mutY Adenine DNA glycosylase, Pseudomonas aeruginosa

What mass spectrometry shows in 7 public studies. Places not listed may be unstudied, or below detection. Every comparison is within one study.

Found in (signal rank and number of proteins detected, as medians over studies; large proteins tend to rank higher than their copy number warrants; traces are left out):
  cultured cells (Pseudomonas aeruginosa with Pseudomonas phage WCHPA-P1); #1400 of 3400 (1 study)
  cultured cells; #1800 of 3300 (5 studies, 660 to 2100)
  cultured cells (Pseudomonas aeruginosa with Pseudomonas phage phiKZ); #1900 of 3300 (1 study)

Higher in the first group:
  nutrient-replete growth vs 48 h nitrogen starvation — Pseudomonas aeruginosa UCBPP-PA14 cells in MOPS minimal medium — 7.6x (n=4)